Proteins of laser-microdissected mature scar in human idiopathic pulmonary fibrosis lung [1-235 of 1412]

In idiopathic pulmonary fibrosis, dense established scar builds up behind the advancing fibroblastic foci. Regions of this mature scar were cut by laser capture microdissection from fixed, stained sections of IPF lungs removed at transplantation and analysed by label-free mass spectrometry.

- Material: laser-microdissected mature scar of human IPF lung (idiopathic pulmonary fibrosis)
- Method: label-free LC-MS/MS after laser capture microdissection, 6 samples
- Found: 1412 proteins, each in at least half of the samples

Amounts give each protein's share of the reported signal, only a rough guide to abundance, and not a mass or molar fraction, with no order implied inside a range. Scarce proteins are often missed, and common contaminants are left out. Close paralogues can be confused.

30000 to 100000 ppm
{"gene": "ACTG1/ACTB", "name": "Actin, cytoplasmic 2"}
{"gene": "COL1A1", "name": "Collagen alpha-1(I) chain"}
{"gene": "COL1A2", "name": "Collagen alpha-2(I) chain"}
{"gene": "H4C1", "name": "Histone H4"}
{"gene": "HBB", "name": "Hemoglobin subunit beta"}

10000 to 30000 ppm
{"symbol": "ALB", "protein name": "Albumin"}
{"symbol": "COL3A1", "protein name": "Collagen alpha-1(III) chain"}
{"symbol": "H3-7", "protein name": "Histone H3-7"}
{"symbol": "HBA1", "protein name": "Hemoglobin subunit alpha"}
{"symbol": "TPSAB1/TPSB2/TPSD1", "protein name": "Tryptase alpha/beta-1"}
{"symbol": "VIM", "protein name": "Vimentin"}

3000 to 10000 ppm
{"gene name": "ALDOA", "name": "Fructose-bisphosphate aldolase A"}
{"gene name": "ANXA2/ANXA2P2", "name": "Annexin A2"}
{"gene name": "ANXA5", "name": "Annexin A5"}
{"gene name": "ANXA6", "name": "Annexin A6"}
{"gene name": "AOC3", "name": "Amine oxidase [copper-containing] 3"}
{"gene name": "CFL1", "name": "Cofilin-1"}
{"gene name": "COL6A1", "name": "Collagen alpha-1(VI) chain"}
{"gene name": "COL6A2", "name": "Collagen alpha-2(VI) chain"}
{"gene name": "COL6A3", "name": "Collagen alpha-3(VI) chain"}
{"gene name": "CTSG", "name": "Cathepsin G"}
{"gene name": "EEF1A1/EEF1A1P5/EEF1A2", "name": "Elongation factor 1-alpha 1"}
{"gene name": "FBN1", "name": "Fibrillin-1"}
{"gene name": "FTL", "name": "Ferritin light chain"}
{"gene name": "GAPDH", "name": "Glyceraldehyde-3-phosphate dehydrogenase"}
{"gene name": "H3C15/H3-3A/H3C1/…", "name": "Histone H3.2"}
{"gene name": "HSP90B1", "name": "Endoplasmin"}
{"gene name": "HSPB1", "name": "Heat shock protein beta-1"}
{"gene name": "IGHA1", "name": "Immunoglobulin heavy constant alpha 1"}
{"gene name": "IGHG1", "name": "Immunoglobulin heavy constant gamma 1"}
{"gene name": "IGKC", "name": "Immunoglobulin kappa constant"}
{"gene name": "LMNA", "name": "Prelamin-A/C"}
{"gene name": "LUM", "name": "Lumican"}
{"gene name": "MFAP4", "name": "Microfibril-associated glycoprotein 4"}
{"gene name": "PKM", "name": "Pyruvate kinase PKM"}
{"gene name": "PSME2", "name": "Proteasome activator complex subunit 2"}
{"gene name": "S100A6", "name": "Protein S100-A6"}
{"gene name": "S100A8", "name": "Protein S100-A8"}
{"gene name": "S100A9", "name": "Protein S100-A9"}
{"gene name": "TGM2", "name": "Protein-glutamine gamma-glutamyltransferase 2"}
{"gene name": "TUBB", "name": "Tubulin beta chain"}
{"gene name": "UBA52/RPS27A/UBB/…", "name": "Ubiquitin-ribosomal protein eL40 fusion protein"}

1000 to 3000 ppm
{"symbol": "A2M", "name": "Alpha-2-macroglobulin"}
{"symbol": "ADH1B", "name": "All-trans-retinol dehydrogenase [NAD(+)] ADH1B"}
{"symbol": "ANXA1", "name": "Annexin A1"}
{"symbol": "APCS", "name": "Serum amyloid P-component"}
{"symbol": "ARPC4", "name": "Actin-related protein 2/3 complex subunit 4"}
{"symbol": "ATP5F1A", "name": "ATP synthase F(1) complex subunit alpha, mitochondrial"}
{"symbol": "ATP5F1B", "name": "ATP synthase F(1) complex subunit beta, mitochondrial"}
{"symbol": "C3", "name": "Complement C3"}
{"symbol": "CALM3/CALM2/CALM1", "name": "Calmodulin-3"}
{"symbol": "CANX", "name": "Calnexin"}
{"symbol": "CAPG", "name": "Macrophage-capping protein"}
{"symbol": "CAVIN1", "name": "Caveolae-associated protein 1"}
{"symbol": "CLTC", "name": "Clathrin heavy chain 1"}
{"symbol": "COL14A1", "name": "Collagen alpha-1(XIV) chain"}
{"symbol": "CORO1A", "name": "Coronin-1A"}
{"symbol": "CTSD", "name": "Cathepsin D"}
{"symbol": "DES", "name": "Desmin"}
{"symbol": "DPT", "name": "Dermatopontin"}
{"symbol": "DPYSL2", "name": "Dihydropyrimidinase-related protein 2"}
{"symbol": "EEF1D", "name": "Elongation factor 1-delta"}
{"symbol": "EEF2", "name": "Elongation factor 2"}
{"symbol": "ELANE", "name": "Neutrophil elastase"}
{"symbol": "EMILIN1", "name": "EMILIN-1"}
{"symbol": "ENO1", "name": "Alpha-enolase"}
{"symbol": "F13A1", "name": "Coagulation factor XIII A chain"}
{"symbol": "FABP5", "name": "Fatty acid-binding protein 5"}
{"symbol": "FGA", "name": "Fibrinogen alpha chain"}
{"symbol": "FGG", "name": "Fibrinogen gamma chain"}
{"symbol": "FLNA", "name": "Filamin-A"}
{"symbol": "FN1", "name": "Fibronectin"}
{"symbol": "FTH1", "name": "Ferritin heavy chain"}
{"symbol": "GSN", "name": "Gelsolin"}
{"symbol": "GSTP1", "name": "Glutathione S-transferase P"}
{"symbol": "H1-0", "name": "Histone H1.0"}
{"symbol": "H2AC14/H2AC12/H2AJ/…", "name": "Histone H2A type 1-J"}
{"symbol": "H2BC4/H2BC14/H2BC15/…", "name": "Histone H2B type 1-C/E/F/G/I"}
{"symbol": "HBD", "name": "Hemoglobin subunit delta"}
{"symbol": "HECTD3", "name": "E3 ubiquitin-protein ligase HECTD3"}
{"symbol": "HNRNPA2B1", "name": "Heterogeneous nuclear ribonucleoproteins A2/B1"}
{"symbol": "HNRNPK", "name": "Heterogeneous nuclear ribonucleoprotein K"}
{"symbol": "HP", "name": "Haptoglobin"}
{"symbol": "HSP90AA1", "name": "Heat shock protein HSP 90-alpha"}
{"symbol": "HSP90AB1", "name": "Heat shock protein HSP 90-beta"}
{"symbol": "HSPA5", "name": "Endoplasmic reticulum chaperone BiP"}
{"symbol": "HSPA8", "name": "Heat shock cognate 71 kDa protein"}
{"symbol": "HSPG2", "name": "Basement membrane-specific heparan sulfate proteoglycan core protein"}
{"symbol": "IGHG2", "name": "Immunoglobulin heavy constant gamma 2"}
{"symbol": "JCHAIN", "name": "Immunoglobulin J chain"}
{"symbol": "KANK2", "name": "KN motif and ankyrin repeat domain-containing protein 2"}
{"symbol": "LCP1", "name": "Plastin-2"}
{"symbol": "LDHA", "name": "L-lactate dehydrogenase A chain"}
{"symbol": "LDHB", "name": "L-lactate dehydrogenase B chain"}
{"symbol": "LGALS1", "name": "Galectin-1"}
{"symbol": "LGALS3", "name": "Galectin-3"}
{"symbol": "LTF", "name": "Lactotransferrin"}
{"symbol": "LYZ", "name": "Lysozyme C"}
{"symbol": "MSN", "name": "Moesin"}
{"symbol": "MYH9", "name": "Myosin-9"}
{"symbol": "MYL6", "name": "Myosin light polypeptide 6"}
{"symbol": "MZB1", "name": "Marginal zone B- and B1-cell-specific protein"}
{"symbol": "P4HB", "name": "Protein disulfide-isomerase"}
{"symbol": "PDIA3", "name": "Protein disulfide-isomerase A3"}
{"symbol": "PDIA6", "name": "Protein disulfide-isomerase A6"}
{"symbol": "PEBP1", "name": "Phosphatidylethanolamine-binding protein 1"}
{"symbol": "PFN1", "name": "Profilin-1"}
{"symbol": "PGK1", "name": "Phosphoglycerate kinase 1"}
{"symbol": "PLEC", "name": "Plectin"}
{"symbol": "POSTN", "name": "Periostin"}
{"symbol": "PPIA", "name": "Peptidyl-prolyl cis-trans isomerase A"}
{"symbol": "PPIB", "name": "Peptidyl-prolyl cis-trans isomerase B"}
{"symbol": "PRDX1", "name": "Peroxiredoxin-1"}
{"symbol": "PRDX2", "name": "Peroxiredoxin-2"}
{"symbol": "PRDX4", "name": "Peroxiredoxin-4"}
{"symbol": "PRDX6", "name": "Peroxiredoxin-6"}
{"symbol": "PTPN6", "name": "Tyrosine-protein phosphatase non-receptor type 6"}
{"symbol": "RPL13", "name": "Large ribosomal subunit protein eL13"}
{"symbol": "RPL15", "name": "Large ribosomal subunit protein eL15"}
{"symbol": "RPL18", "name": "Large ribosomal subunit protein eL18"}
{"symbol": "RPL22", "name": "Large ribosomal subunit protein eL22"}
{"symbol": "RPL31", "name": "Large ribosomal subunit protein eL31"}
{"symbol": "RPL4", "name": "Large ribosomal subunit protein uL4"}
{"symbol": "RPL7", "name": "Large ribosomal subunit protein uL30"}
{"symbol": "RPL8", "name": "Large ribosomal subunit protein uL2"}
{"symbol": "RPS13", "name": "Small ribosomal subunit protein uS15"}
{"symbol": "RPS16", "name": "Small ribosomal subunit protein uS9"}
{"symbol": "RPS18", "name": "Small ribosomal subunit protein uS13"}
{"symbol": "RPS19", "name": "Small ribosomal subunit protein eS19"}
{"symbol": "RPS26/RPS26P11", "name": "Small ribosomal subunit protein eS26"}
{"symbol": "RPS3", "name": "Small ribosomal subunit protein uS3"}
{"symbol": "RPS4X", "name": "Small ribosomal subunit protein eS4, X isoform"}
{"symbol": "RPS6", "name": "Small ribosomal subunit protein eS6"}
{"symbol": "RPS9", "name": "Small ribosomal subunit protein uS4"}
{"symbol": "RPSA", "name": "Small ribosomal subunit protein uS2"}
{"symbol": "S100A4", "name": "Protein S100-A4"}
{"symbol": "SERPINA1", "name": "Alpha-1-antitrypsin"}
{"symbol": "SERPINA3", "name": "Alpha-1-antichymotrypsin"}
{"symbol": "SFN", "name": "14-3-3 protein sigma"}
{"symbol": "SFTPA1/SFTPA2", "name": "Pulmonary surfactant-associated protein A1"}
{"symbol": "SPTBN1", "name": "Spectrin beta chain, non-erythrocytic 1"}
{"symbol": "STOM", "name": "Stomatin"}
{"symbol": "TAGLN", "name": "Transgelin"}
{"symbol": "TAGLN2", "name": "Transgelin-2"}
{"symbol": "TF", "name": "Serotransferrin"}
{"symbol": "TPI1", "name": "Triosephosphate isomerase"}
{"symbol": "TPM2", "name": "Tropomyosin beta chain"}
{"symbol": "TPM3", "name": "Tropomyosin alpha-3 chain"}
{"symbol": "TPM4", "name": "Tropomyosin alpha-4 chain"}
{"symbol": "TXNDC5", "name": "Thioredoxin domain-containing protein 5"}
{"symbol": "YWHAB", "name": "14-3-3 protein beta/alpha"}
{"symbol": "YWHAZ", "name": "14-3-3 protein zeta/delta"}

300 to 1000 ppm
{"gene name": "ACTN1", "protein name": "Alpha-actinin-1"}
{"gene name": "AHNAK", "protein name": "Neuroblast differentiation-associated protein AHNAK"}
{"gene name": "ANXA4", "protein name": "Annexin A4"}
{"gene name": "APOA1", "protein name": "Apolipoprotein A-I"}
{"gene name": "ARF4", "protein name": "ADP-ribosylation factor 4"}
{"gene name": "ARPC3", "protein name": "Actin-related protein 2/3 complex subunit 3"}
{"gene name": "ASAH1", "protein name": "Acid ceramidase"}
{"gene name": "B2M", "protein name": "Beta-2-microglobulin"}
{"gene name": "CA3", "protein name": "Carbonic anhydrase 3"}
{"gene name": "CAPZB", "protein name": "F-actin-capping protein subunit beta"}
{"gene name": "CAT", "protein name": "Catalase"}
{"gene name": "CES1", "protein name": "Liver carboxylesterase 1"}
{"gene name": "CSRP1", "protein name": "Cysteine and glycine-rich protein 1"}
{"gene name": "CYB5R3", "protein name": "NADH-cytochrome b5 reductase 3"}
{"gene name": "DCN", "protein name": "Decorin"}
{"gene name": "DDOST", "protein name": "Dolichyl-diphosphooligosaccharide--protein glycosyltransferase 48 kDa subunit"}
{"gene name": "EEF1G", "protein name": "Elongation factor 1-gamma"}
{"gene name": "EHD2", "protein name": "EH domain-containing protein 2"}
{"gene name": "EPHX1", "protein name": "Epoxide hydrolase 1"}
{"gene name": "EZR", "protein name": "Ezrin"}
{"gene name": "FBLN5", "protein name": "Fibulin-5"}
{"gene name": "FGB", "protein name": "Fibrinogen beta chain"}
{"gene name": "GANAB", "protein name": "Neutral alpha-glucosidase AB"}
{"gene name": "GPI", "protein name": "Glucose-6-phosphate isomerase"}
{"gene name": "H2AC6/H2AC25/H2AC4", "protein name": "Histone H2A type 1-C"}
{"gene name": "H2AZ2/H2AZ1", "protein name": "Histone H2A.V"}
{"gene name": "HLA-A", "protein name": "HLA class I histocompatibility antigen, A alpha chain"}
{"gene name": "HLA-DRA", "protein name": "HLA class II histocompatibility antigen, DR alpha chain"}
{"gene name": "HNRNPA0", "protein name": "Heterogeneous nuclear ribonucleoprotein A0"}
{"gene name": "HNRNPA1/HNRNPA1L2", "protein name": "Heterogeneous nuclear ribonucleoprotein A1"}
{"gene name": "HNRNPA3", "protein name": "Heterogeneous nuclear ribonucleoprotein A3"}
{"gene name": "HNRNPC", "protein name": "Heterogeneous nuclear ribonucleoproteins C1/C2"}
{"gene name": "HNRNPM", "protein name": "Heterogeneous nuclear ribonucleoprotein M"}
{"gene name": "HNRNPU", "protein name": "Heterogeneous nuclear ribonucleoprotein U"}
{"gene name": "HSPA1B/HSPA1A", "protein name": "Heat shock 70 kDa protein 1B"}
{"gene name": "HSPB6", "protein name": "Heat shock protein beta-6"}
{"gene name": "LMAN1", "protein name": "Protein ERGIC-53"}
{"gene name": "MPO", "protein name": "Myeloperoxidase"}
{"gene name": "MT-CO2", "protein name": "Cytochrome c oxidase subunit 2"}
{"gene name": "MYH11", "protein name": "Myosin-11"}
{"gene name": "MYL12A/MYL12B", "protein name": "Myosin regulatory light chain 12A"}
{"gene name": "MYLK", "protein name": "Myosin light chain kinase, smooth muscle"}
{"gene name": "OGN", "protein name": "Mimecan"}
{"gene name": "PARK7", "protein name": "Parkinson disease protein 7"}
{"gene name": "PDIA4", "protein name": "Protein disulfide-isomerase A4"}
{"gene name": "PRDX3", "protein name": "Thioredoxin-dependent peroxide reductase, mitochondrial"}
{"gene name": "PRDX5", "protein name": "Peroxiredoxin-5, mitochondrial"}
{"gene name": "PRELP", "protein name": "Prolargin"}
{"gene name": "RACK1", "protein name": "Small ribosomal subunit protein RACK1"}
{"gene name": "RNH1", "protein name": "Ribonuclease inhibitor"}
{"gene name": "RPL10", "protein name": "Large ribosomal subunit protein uL16"}
{"gene name": "RPL12", "protein name": "Large ribosomal subunit protein uL11"}
{"gene name": "RPL13A", "protein name": "Large ribosomal subunit protein uL13"}
{"gene name": "RPL14", "protein name": "Large ribosomal subunit protein eL14"}
{"gene name": "RPL23A", "protein name": "Large ribosomal subunit protein uL23"}
{"gene name": "RPL27A", "protein name": "Large ribosomal subunit protein uL15"}
{"gene name": "RPL3", "protein name": "Large ribosomal subunit protein uL3"}
{"gene name": "RPL35A", "protein name": "Large ribosomal subunit protein eL33"}
{"gene name": "RPL6", "protein name": "Large ribosomal subunit protein eL6"}
{"gene name": "RPLP0/RPLP0P6", "protein name": "Large ribosomal subunit protein uL10"}
{"gene name": "RPN1", "protein name": "Dolichyl-diphosphooligosaccharide--protein glycosyltransferase subunit 1"}
{"gene name": "RPN2", "protein name": "Dolichyl-diphosphooligosaccharide--protein glycosyltransferase subunit 2"}
{"gene name": "RPS15A", "protein name": "Small ribosomal subunit protein uS8"}
{"gene name": "RPS2", "protein name": "Small ribosomal subunit protein uS5"}
{"gene name": "RPS25", "protein name": "Small ribosomal subunit protein eS25"}
{"gene name": "RPS28", "protein name": "Small ribosomal subunit protein eS28"}
{"gene name": "S100A11", "protein name": "Protein S100-A11"}
{"gene name": "SEPTIN11", "protein name": "Septin-11"}
{"gene name": "SERPINH1", "protein name": "Serpin H1"}
{"gene name": "SFPQ", "protein name": "Splicing factor, proline- and glutamine-rich"}
{"gene name": "SNRPD3", "protein name": "Small nuclear ribonucleoprotein Sm D3"}
{"gene name": "SPTAN1", "protein name": "Spectrin alpha chain, non-erythrocytic 1"}
{"gene name": "SRSF2", "protein name": "Serine/arginine-rich splicing factor 2"}
{"gene name": "SSR4", "protein name": "Translocon-associated protein subunit delta"}
{"gene name": "TKT", "protein name": "Transketolase"}
{"gene name": "TLN1", "protein name": "Talin-1"}
{"gene name": "TMSB4X", "protein name": "Thymosin beta-4"}
{"gene name": "TXN", "protein name": "Thioredoxin"}
{"gene name": "VAT1", "protein name": "Synaptic vesicle membrane protein VAT-1 homolog"}
{"gene name": "VCL", "protein name": "Vinculin"}
{"gene name": "VCP", "protein name": "Transitional endoplasmic reticulum ATPase"}
{"gene name": "VTN", "protein name": "Vitronectin"}
{"gene name": "YWHAE", "protein name": "14-3-3 protein epsilon"}

Type I, III and VI collagens, fibrillin-1, lumican and MFAP4 reflect the fibrous matrix. Mast cell tryptase ranks high, and immunoglobulins with MZB1 point to plasma cells within the scar; haemoglobin and albumin come from blood and plasma in the tissue.